== glutathione transferase (GSTA4) in Gallus gallus [A0A8V0XB81] ==

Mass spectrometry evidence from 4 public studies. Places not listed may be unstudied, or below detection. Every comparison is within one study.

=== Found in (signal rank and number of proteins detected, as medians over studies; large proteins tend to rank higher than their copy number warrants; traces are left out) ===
liver; no. 530 of 5300 (1 study)
brain; no. 2300 of 6300 (1 study)
bursa of Fabricius (Gallus gallus with Reticuloendotheliosis virus); no. 2500 of 5600 (1 study)

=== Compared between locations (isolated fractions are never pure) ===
migrasomes (trypsin) vs cell body, in Gallus gallus embryo cells: 1.8x lower (n=2)